SM 34:3;O2

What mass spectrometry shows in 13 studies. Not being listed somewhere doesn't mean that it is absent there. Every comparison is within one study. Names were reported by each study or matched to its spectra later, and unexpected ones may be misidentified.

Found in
  blood plasma (Mus musculus): 5 studies
  blood plasma (Homo sapiens): 3 studies
  umbilical cord blood plasma (Homo sapiens): 1 study
  cord blood plasma (Homo sapiens): 1 study
  aortic valve (Homo sapiens): 1 study
  blood (Homo sapiens): 1 study
  HT-1080 cells (Homo sapiens): 1 study
  heart (Mus musculus): 1 study
  liver (Mus musculus): 1 study
  heart ventricle (Mus musculus): 1 study
  bone marrow-derived macrophages (Mus musculus): 1 study

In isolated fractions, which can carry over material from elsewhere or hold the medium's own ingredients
  kidney cortex, mitochondria (Rattus norvegicus): 1 study

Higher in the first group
  fibrotic vs mildly diseased section — tricuspid aortic valve tissue from female patients with fibro-calcific aortic valve disease — 4.4x (n=6)
  calcific vs mildly diseased section — tricuspid aortic valve tissue from female patients with fibro-calcific aortic valve disease — 5.8x (n=6)
  calcific vs mildly diseased section — tricuspid aortic valve tissue from male patients with fibro-calcific aortic valve disease — 2.5x (n=8)
  calcific vs mildly diseased section — bicuspid aortic valve tissue from female patients with fibro-calcific aortic valve disease — 4.4x (n=4)
  calcific vs mildly diseased section — bicuspid aortic valve tissue from male patients with fibro-calcific aortic valve disease — 3.5x (n=4)
  trans-unsaturated vs cis-unsaturated high-fat diet, no myriocin — plasma of Ldlr-/- mice fed a 60% high-fat diet for 16 weeks — 7.8x (n=5)
  trans fat high-fat diet vs cis fat high-fat diet — blood plasma of Ldlr-/- mice fed a high-fat diet — 6.1x (n=10)
  myriocin vs no myriocin, both on trans unsaturated high-fat diet — liver of Ldlr-/- mice fed a high-fat diet — 2.4x (n=9)
  trans vs cis unsaturated high-fat diet — liver of Ldlr-/- mice fed a high-fat diet — 7.7x (n=9)

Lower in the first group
  alkylglycerol diet vs standard chow, in non-transgenic mice — blood plasma of 26-week-old female mice — 1.8x (n=11)
  LPS plus IFNγ vs untreated — bone marrow-derived macrophages from mice — 1.6x (n=4)
  caPI3K transgene (homozygous) vs non-transgenic, females — ventricles of approximately 20-week-old female FVB/N mice — 1.8x (n=12)